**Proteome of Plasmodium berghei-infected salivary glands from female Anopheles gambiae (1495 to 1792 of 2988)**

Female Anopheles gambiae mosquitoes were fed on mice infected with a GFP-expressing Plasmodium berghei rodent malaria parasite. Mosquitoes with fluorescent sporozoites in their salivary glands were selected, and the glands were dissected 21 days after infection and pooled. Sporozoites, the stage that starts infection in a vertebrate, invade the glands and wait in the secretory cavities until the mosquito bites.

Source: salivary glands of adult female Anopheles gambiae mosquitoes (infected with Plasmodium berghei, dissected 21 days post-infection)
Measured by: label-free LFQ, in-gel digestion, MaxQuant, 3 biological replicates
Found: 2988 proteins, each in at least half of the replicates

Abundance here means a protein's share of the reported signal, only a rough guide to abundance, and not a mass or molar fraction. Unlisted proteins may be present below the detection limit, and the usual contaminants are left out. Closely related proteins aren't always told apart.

unspecified product (AGAP003185): 25 ppm; 40S ribosomal protein S3A, putative (PBANKA_1215600) from Plasmodium berghei: 25 ppm; unspecified product (AGAP002764): 25 ppm; karyopherin (Importin) alpha 6 (AGAP005401): 25 ppm; uridine kinase (AGAP003874): 25 ppm; Nucleolar GTP-binding protein 1 (AGAP007050): 25 ppm; unspecified product (AGAP001460): 25 ppm; unspecified product (AGAP003218): 24 ppm; LEM domain-containing protein (AGAP007422): 24 ppm; Glucose-6-phosphate 1-dehydrogenase (AGAP010739): 24 ppm; serine protease inhibitor (serpin) 6 (AGAP009212): 24 ppm; Histidine triad nucleotide binding protein 1 (AGAP006353): 24 ppm; NADH dehydrogenase (ubiquinone) 1 alpha subcomplex 6 (AGAP003328): 24 ppm; 60S ribosomal protein L15, putative (PBANKA_0717800) from Plasmodium berghei: 24 ppm; autophagy-related protein 7 (AGAP010303): 24 ppm.
unspecified product (AGAP000930): 24 ppm; unspecified product (AGAP003767): 24 ppm; CLIP-domain serine protease (AGAP010968): 24 ppm; ribosomal RNA-processing protein 12 (AGAP002961): 24 ppm; Protein kinase domain-containing protein (AGAP010551): 24 ppm; chromobox protein 5 (AGAP009444): 24 ppm, found in 2 of 3; cytoplasmic FMR1 interacting protein (AGAP000195): 24 ppm; vacuolar protein sorting 26 (AGAP006139): 24 ppm; phenylalanine-4-hydroxylase (AGAP005712): 24 ppm; tRNA (adenine-N(1)-)-methyltransferase non-catalytic subunit (AGAP009904): 24 ppm; glyoxylate/hydroxypyruvate reductase (AGAP009610): 24 ppm; unspecified product (AGAP009841): 24 ppm; pyridoxamine 5-phosphate oxidase (AGAP002227): 24 ppm; dymeclin (AGAP009765): 24 ppm; zinc finger protein-like 1 homolog (AGAP000127): 24 ppm.
5-nucleotidase (AGAP010681): 24 ppm; 60S ribosomal protein L23, putative (PBANKA_1346700) from Plasmodium berghei: 24 ppm; Ufm1-specific protease 2 (AGAP011975): 24 ppm; RNA-binding protein 26 (AGAP009601): 24 ppm; dihydropyrimidinase (AGAP003124): 24 ppm; Probable cytosolic iron-sulfur protein assembly protein Ciao1 (Ciao1): 24 ppm; beta-1,4-mannosyltransferase (AGAP003551): 24 ppm; unspecified product (AGAP004830): 24 ppm; 60S ribosomal protein L2, putative (PBANKA_1231700) from Plasmodium berghei: 24 ppm, found in 2 of 3; unspecified product (AGAP011638): 24 ppm; Protein kinase C (AGAP029538): 24 ppm; ankyrin repeat and FYVE domain-containing protein 1 (AGAP002243): 23 ppm; very-long-chain enoyl-CoA reductase (AGAP010714): 23 ppm; unspecified product (AGAP001157): 23 ppm; 60S ribosomal protein L1, putative (PBANKA_1305100) from Plasmodium berghei: 23 ppm.
unspecified product (AGAP007022): 23 ppm; All-trans and 9-cis (AGAP006529): 23 ppm; UBX domain-containing protein (AGAP029903): 23 ppm; mitochondrial import inner membrane translocase subunit TIM50-C (AGAP001108): 23 ppm; unspecified product (AGAP003817): 23 ppm; GDPmannose 4,6-dehydratase (AGAP006783): 23 ppm; Uridine phosphorylase (AGAP000188): 23 ppm; poly(U)-binding-splicing factor PUF60 (AGAP010553): 23 ppm; aminoacyl tRNA synthase complex-interacting multifunctional protein 3 (AGAP004929): 23 ppm; 40S ribosomal protein S8e, putative (PBANKA_1033900) from Plasmodium berghei: 23 ppm; aldehyde oxidase (AGAP006225): 23 ppm; 60S ribosomal protein L6, putative (PBANKA_1351900) from Plasmodium berghei: 23 ppm; NHLRC2 protein (AGAP010610): 23 ppm; 40S ribosomal protein S25, putative (PBANKA_1022000) from Plasmodium berghei: 23 ppm; Small ribosomal subunit protein uS2 (RPS2) from Plasmodium berghei: 23 ppm.
secretory carrier-associated membrane protein (AGAP002922): 23 ppm; coronin homolog (AGAP007525): 23 ppm; unspecified product (AGAP009659): 23 ppm; surfeit locus 1 family protein (AGAP006533): 23 ppm; carboxylesterase beta esterase (AGAP005372): 23 ppm; Salivary gland protein 8 (AGAP010647): 23 ppm; glycerol-3-phosphate O-acyltransferase 1/2 (AGAP003687): 23 ppm; 39S ribosomal protein L2, mitochondrial (AGAP010450): 23 ppm; unspecified product (AGAP010767): 23 ppm; Ras suppressor protein 1 (AGAP008785): 23 ppm; pre-mRNA-splicing helicase BRR2 (AGAP001519): 23 ppm; cubilin (AGAP005526): 23 ppm; unspecified product (AGAP028011): 23 ppm; protein crumbs (AGAP003873): 23 ppm; unspecified product (AGAP013179): 23 ppm.
subpellicular microtubule protein 1, putative (PBANKA_0810700) from Plasmodium berghei: 23 ppm, found in 2 of 3; dihydropyrimidine dehydrogenase (NADP+) (AGAP001021): 23 ppm; endoplasmic reticulum chaperone GRP170, putative (PBANKA_1357200) from Plasmodium berghei: 23 ppm; ubiquitin carboxyl-terminal hydrolase 16/45 (AGAP000666): 23 ppm; cGMP-specific 3, 5-cyclic phosphodiesterase (AGAP004119): 23 ppm; NADH dehydrogenase (ubiquinone) Fe-S protein 5 (AGAP009824): 23 ppm; RuvB-like protein 2 (AGAP009746): 23 ppm; CCR4-NOT transcription complex, subunit 1 (AGAP009057): 23 ppm; N-acetyltransferase 10 (AGAP010491): 23 ppm; 14 kDa phosphohistidine phosphatase (AGAP002078): 23 ppm; conserved protein, unknown function (PBANKA_1034500) from Plasmodium berghei: 22 ppm; DNA repair/transcription protein MET18/MMS19 (AGAP003548): 22 ppm; Glucosamine-6-phosphate deaminase (Gnpda1): 22 ppm; unspecified product (AGAP010641): 22 ppm; E2 ubiquitin-conjugating enzyme, bendless (AGAP005197): 22 ppm.
unspecified product (AGAP003220): 22 ppm; unspecified product (AGAP013449): 22 ppm; unspecified product (AGAP029622): 22 ppm; T-complex protein 1 subunit epsilon, putative (PBANKA_1218200) from Plasmodium berghei: 22 ppm; ankyrin repeat-rich membrane spanning protein (AGAP012141): 22 ppm; potassium voltage-gated channel KQT-like subfamily, invertebrate (AGAP006347): 22 ppm; retinol dehydrogenase 13 (all-trans/9-cis) (AGAP005980): 22 ppm; polyadenylate-binding protein-interacting protein 1 (AGAP011627): 22 ppm; G2 protein (PBANKA_0830400) from Plasmodium berghei: 22 ppm; glutathione S-transferase sigma class 1 (AGAP010404): 22 ppm; Nuclear pore complex protein Nup214 (AGAP008970): 22 ppm; Circumsporozoite protein (CSP) from Plasmodium berghei: 22 ppm; transmembrane 9 superfamily member 3 (AGAP004882): 22 ppm; Large ribosomal subunit protein uL23m (mRpL23): 22 ppm; unspecified product (AGAP012092): 22 ppm.
unspecified product (AGAP000285): 22 ppm; conserved protein, unknown function (PBANKA_0931100) from Plasmodium berghei: 22 ppm; DNA topoisomerase II (AGAP008917): 22 ppm; pre-mRNA-splicing factor ATP-dependent RNA helicase DHX15/PRP43 (AGAP011149): 22 ppm; unspecified product (AGAP029495): 22 ppm; dynactin 1 (AGAP004194): 22 ppm; Transcription elongation factor SPT5 (AGAP005021): 22 ppm; unspecified product (AGAP007647): 22 ppm; cytochrome c oxidase subunit Va (AGAP011159): 22 ppm; tetratricopeptide repeat protein 35 (AGAP001136): 22 ppm; ribose 5-phosphate isomerase A (AGAP011457): 22 ppm; heterogeneous nuclear ribonucleoprotein K (AGAP005015): 22 ppm; glucose-repressible alcohol dehydrogenase transcriptional effector homolog (AGAP004405): 22 ppm; ancient conserved domain-containing protein 2 (AGAP002094): 22 ppm; butyryl-CoA dehydrogenase (AGAP008602): 22 ppm.
40S ribosomal protein S5, putative (PBANKA_0619100) from Plasmodium berghei: 22 ppm; unspecified product (AGAP000326): 22 ppm; Uncharacterized oxidoreductase yqjQ (AGAP010696): 22 ppm; 39S ribosomal protein L3, mitochondrial (AGAP000857): 22 ppm; sodium-independent sulfate anion transporter (AGAP002331): 22 ppm; unspecified product (AGAP029525): 22 ppm; 40S ribosomal protein S6, putative (PBANKA_1355100) from Plasmodium berghei: 22 ppm; rabconnectin (AGAP010490): 22 ppm; (acyl-carrier-protein) S-malonyltransferase (AGAP005650): 22 ppm; unspecified product (AGAP008306): 22 ppm; Sortilin-related receptor (AGAP028617): 22 ppm; 60S ribosomal protein L3, putative (PBANKA_0511900) from Plasmodium berghei: 22 ppm; Yip1 interacting factor homolog B (AGAP002175): 22 ppm; tuberous sclerosis 1 (AGAP003445): 22 ppm; unspecified product (AGAP011162): 22 ppm.
Protein tyrosine phosphatase, receptor type, f polypeptide (PTPRF) interacting protein (liprin) (AGAP001469): 22 ppm; Similar to ATP-dependent RNA helicase dbp5 (AGAP003397): 22 ppm; ATP-dependent RNA helicase DDX18/HAS1 (AGAP008601): 22 ppm; Sterile alpha and TIR motif-containing protein 1 (AGAP005901): 21 ppm; unspecified product (AGAP011478): 21 ppm; ribosome biogenesis protein BRX1 (AGAP005365): 21 ppm; STE24 endopeptidase (AGAP004470): 21 ppm; endoplasmic reticulum lectin 1 (AGAP009546): 21 ppm; kinesin family member (AGAP007592): 21 ppm; unspecified product (AGAP000633): 21 ppm; unspecified product (AGAP007587): 21 ppm; calumenin isoform b precursor (AGAP010191): 21 ppm; unspecified product (AGAP012364): 21 ppm; ATP-binding cassette transporter (ABC transporter) family C member 7 (AGAP006427): 21 ppm; ribosome biogenesis protein MAK21 (AGAP005438): 21 ppm.
inner membrane complex protein 1k, putative (PBANKA_1354900) from Plasmodium berghei: 21 ppm; UDP-N-acetylglucosamine pyrophosphorylase (AGAP007889): 21 ppm; E3 ubiquitin protein ligase (AGAP003886): 21 ppm; Sulfhydryl oxidase (AGAP007491): 21 ppm; unspecified product (AGAP029568): 21 ppm; glutamyl aminopeptidase (AGAP003077): 21 ppm; actin-like protein 6B (AGAP008687): 21 ppm; translation initiation factor eIF-2B subunit beta (AGAP007097): 21 ppm; DnaJ homolog subfamily B member 4 (AGAP007107): 21 ppm; Hydroxysteroid (17-beta) dehydrogenase 4 (AGAP008667): 21 ppm; unspecified product (AGAP003317): 21 ppm, found in 2 of 3; mesoderm development candidate 2 (AGAP005081): 21 ppm; solute carrier family 13 (sodium-dependent dicarboxylate transporter), member (AGAP007054): 21 ppm, found in 2 of 3; classical protein kinase C (AGAP012252): 21 ppm; DnaJ homolog subfamily B member 11 (AGAP008327): 21 ppm.
39S ribosomal protein L35, mitochondrial (AGAP011635): 21 ppm, found in 2 of 3; unspecified product (AGAP029604): 21 ppm; Poly(A)+ RNA export protein (AGAP012373): 21 ppm; DNA-directed RNA polymerases I, II, and III subunit RPABC3 (AGAP012397): 21 ppm; FK506-binding protein 4/5 (AGAP009347): 21 ppm; unspecified product (AGAP010275): 21 ppm; unspecified product (AGAP004886): 21 ppm; unspecified product (AGAP003164): 21 ppm; 28S ribosomal protein S9, mitochondrial (AGAP010268): 21 ppm; PID domain-containing protein (AGAP006921): 21 ppm; unspecified product (AGAP028511): 21 ppm; glutathione S-transferase theta class 1 (AGAP000761): 21 ppm; unspecified product (AGAP007725): 21 ppm; actin-depolymerizing factor 1 (PBANKA_1103100) from Plasmodium berghei: 21 ppm; 60S ribosomal protein L7 (AGAP007635): 21 ppm.
60S ribosomal protein L13, putative (PBANKA_1202400) from Plasmodium berghei: 21 ppm, found in 2 of 3; ribosomal RNA-processing protein 1 (AGAP002684): 21 ppm; unspecified product (AGAP006117): 21 ppm; ankyrin repeat and MYND domain-containing protein 2 (AGAP004933): 21 ppm; IMP1-like protein, putative (PBANKA_1204200) from Plasmodium berghei: 21 ppm; organic cation transporter (AGAP003039): 21 ppm; cytochrome P450 (AGAP013511): 21 ppm; 5-formyltetrahydrofolate cyclo-ligase (AGAP006824): 21 ppm; spaetzle-like cytokine 1 (AGAP000346): 21 ppm; Cytochrome P450 (AGAP012291): 20 ppm; Tetraspanin (AGAP004861): 20 ppm; 39S ribosomal protein L19, mitochondrial (AGAP001139): 20 ppm, found in 2 of 3; nucleoside diphosphate kinase b, putative (PBANKA_1142400) from Plasmodium berghei: 20 ppm; tRNA (cytosine34-C5)-methyltransferase (AGAP002504): 20 ppm; unspecified product (AGAP002137): 20 ppm.
unspecified product (AGAP029802): 20 ppm; ubiquitin thioesterase protein OTUB1 (AGAP009507): 20 ppm; Ubiquinone biosynthesis monooxygenase COQ6, mitochondrial (AGAP000106): 20 ppm; Protease m1 zinc metalloprotease (AGAP013155): 20 ppm; bestrophin 2,3,4 (AGAP004881): 20 ppm; unspecified product (AGAP013375): 20 ppm; Sorcin (AGAP006246): 20 ppm; peptidyl-tRNA hydrolase ICT1 (AGAP008425): 20 ppm; sulfide:quinone oxidoreductase (AGAP003142): 20 ppm; glideosome associated protein with multiple membrane spans 2, putative (PBANKA_0523900) from Plasmodium berghei: 20 ppm; zinc finger RNA-binding protein (AGAP001905): 20 ppm; unspecified product (AGAP006119): 20 ppm; enhancer of mRNA-decapping protein 4 (AGAP008324): 20 ppm; glutamate-rich WD repeat-containing protein 1 (AGAP007125): 20 ppm; M17 leucyl aminopeptidase, putative (PBANKA_1309900) from Plasmodium berghei: 20 ppm.
unspecified product (AGAP005148): 20 ppm; myosin XV (AGAP005213): 20 ppm; Dihydroorotate dehydrogenase (quinone), mitochondrial (AGAP002037): 20 ppm; unspecified product (AGAP002913): 20 ppm; exportin-2 (AGAP010711): 20 ppm; alpha-aminoadipic semialdehyde synthase (AGAP008632): 20 ppm; integrin beta subunit (AGAP000815): 20 ppm; glucuronosyltransferase (AGAP007374): 20 ppm; aldehyde dehydrogenase (NAD+) (AGAP003578): 20 ppm; juvenile hormone-inducible protein (AGAP013243): 20 ppm; Ribosome biogenesis protein WDR12 homolog (AGAP007244): 20 ppm; M1-family alanyl aminopeptidase, putative (PBANKA_1410300) from Plasmodium berghei: 20 ppm; unspecified product (AGAP006042): 20 ppm; unspecified product (AGAP005235): 20 ppm; ribosome biogenesis protein UTP30 (AGAP007254): 20 ppm.
TBC1 domain family, member 10A (AGAP001953): 20 ppm; GIPC PDZ domain containing family, member 2 (AGAP007674): 20 ppm; Cystathionine beta-synthase (AGAP000162): 20 ppm; 60S ribosomal protein L19, putative (PBANKA_1229200) from Plasmodium berghei: 20 ppm; protein phosphatase inhibitor 2 (AGAP005809): 20 ppm; bifunctional lysine-specific demethylase and histidyl-hydroxylase NO66 (AGAP001938): 20 ppm; ATP-binding cassette transporter (ABC transporter) family F member 3 (AGAP012005): 20 ppm; protocadherin-15 (AGAP002310): 20 ppm, found in 2 of 3; unspecified product (AGAP005683): 20 ppm; Polypeptide N-acetylgalactosaminyltransferase (AGAP000656): 20 ppm; Protein phosphatase 1B (formerly 2C) (AGAP008149): 20 ppm; Class A Scavenger Receptor (SRCR domain) with C-Type Lectin domain. (AGAP009143): 20 ppm; Fas-associated factor (AGAP007977): 19 ppm; ATP-dependent Clp protease ATP-binding subunit clpX-like, mitochondrial (AGAP002996): 19 ppm; serine/threonine-protein phosphatase 6 catalytic subunit (AGAP003017): 19 ppm.
unspecified product (AGAP004211): 19 ppm; zinc finger protein 271 (AGAP009566): 19 ppm; Pre-mRNA-splicing factor rse1 (AGAP005549): 19 ppm; unspecified product (AGAP001486): 19 ppm; solute carrier family 29 (equilibrative nucleoside transporter), member 1/2/3 (AGAP003892): 19 ppm; Probable hydroxyacid-oxoacid transhydrogenase, mitochondrial (AGAP006646): 19 ppm; ATP-dependent RNA helicase DOB1 (AGAP009600): 19 ppm; DNA-directed RNA polymerase II subunit RPB7 (AGAP002121): 19 ppm; high mobility group protein B1 (AGAP000005): 19 ppm; DNA/RNA-binding protein Alba 4, putative (PBANKA_1360300) from Plasmodium berghei: 19 ppm; 28S ribosomal protein S18A, mitochondrial (AGAP002407): 19 ppm; exocyst complex component 5 (AGAP004147): 19 ppm; Ran-binding protein 3 (AGAP004520): 19 ppm; Gamma-glutamylcyclotransferase family protein (AGAP010682): 19 ppm, found in 2 of 3; 60S ribosomal protein L10, putative (PBANKA_1028400) from Plasmodium berghei: 19 ppm, found in 2 of 3.
AdoMet-dependent rRNA methyltransferase (AGAP003002): 19 ppm; ATP-dependent RNA helicase DDX27 (AGAP011084): 19 ppm; unspecified product (AGAP009883): 19 ppm, found in 2 of 3; unspecified product (AGAP001141): 19 ppm; small nuclear ribonucleoprotein G (AGAP002706): 19 ppm; rRNA-processing protein EBP2 (AGAP011383): 19 ppm; unspecified product (AGAP006884): 19 ppm; splicing factor U2AF 65 kDa subunit (AGAP002908): 19 ppm; Class B Scavenger Receptor (CD36 domain). (AGAP010133): 19 ppm; RNA-binding protein Nova (AGAP002896): 19 ppm; unspecified product (AGAP002737): 19 ppm, found in 2 of 3; Histidine triad nucleotide binding protein 1 (AGAP007702): 19 ppm; glideosome associated protein with multiple membrane spans 1, putative (PBANKA_1338900) from Plasmodium berghei: 19 ppm; guanine nucleotide exchange factor VAV (AGAP010292): 19 ppm; Nuclear receptor-binding protein (AGAP029532): 19 ppm.
aminoacyl tRNA synthase complex-interacting multifunctional protein 2 (AGAP005418): 19 ppm; Ras-related protein Rab-14 (AGAP008419): 19 ppm; T-complex protein 1 subunit delta, putative (PBANKA_1134100) from Plasmodium berghei: 19 ppm; 60S ribosomal protein L7, putative (PBANKA_0405500) from Plasmodium berghei: 19 ppm; 5-AMP-activated protein kinase, catalytic alpha subunit (AGAP002686): 19 ppm; phosphorylase kinase gamma subunit (AGAP002647): 19 ppm; Hepatocyte growth factor-regulated tyrosine kinase substrate (AGAP008887): 19 ppm; AGAP009727: 19 ppm; phospholipid scramblase 1 (AGAP005504): 19 ppm; glycerophosphodiester phosphodiesterase, putative (PBANKA_1035900) from Plasmodium berghei: 19 ppm; large subunit GTPase 1 (AGAP011471): 19 ppm; calpain-3 (AGAP012066): 18 ppm; chaperone DnaJ protein (AGAP007565): 18 ppm; splicing factor 3B subunit 2 (AGAP006240): 18 ppm; carboxypeptidase A (AGAP001026): 18 ppm.
leucine-rich immune protein (Long) (AGAP006348): 18 ppm; proteasome activator subunit 4 (AGAP002597): 18 ppm; stardust, isoform B (AGAP002711): 18 ppm; nucleolar protein 53 (AGAP000270): 18 ppm; asparaginyl-tRNA synthetase (AGAP001276): 18 ppm; DNA-directed RNA polymerase I subunit RPA2 (AGAP009539): 18 ppm; protein E140, putative (PBANKA_0209000) from Plasmodium berghei: 18 ppm; Protein PTCD3-like protein, mitochondrial (AGAP009772): 18 ppm; unspecified product (AGAP004464): 18 ppm; very low-density lipoprotein receptor (AGAP002186): 18 ppm; unspecified product (AGAP011570): 18 ppm; nuclear GTP-binding protein (AGAP004514): 18 ppm; Cullin 1 (AGAP008007): 18 ppm.